**A-kinase anchor protein 1, mitochondrial (akap1.S), Xenopus laevis**

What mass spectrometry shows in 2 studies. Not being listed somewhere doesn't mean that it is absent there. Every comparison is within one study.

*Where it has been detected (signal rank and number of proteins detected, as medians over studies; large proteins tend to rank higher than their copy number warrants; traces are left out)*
• oocytes — no. 3500 of 5100 (1 study)

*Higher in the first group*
• dexamethasone (16 h) vs not induced — Xenopus laevis A6-MCI kidney epithelial cells (inducible Multicilin) — 1.5x (n=3)
• dexamethasone (24 h) vs not induced — Xenopus laevis A6-MCI kidney epithelial cells (inducible Multicilin) — 2x (n=3)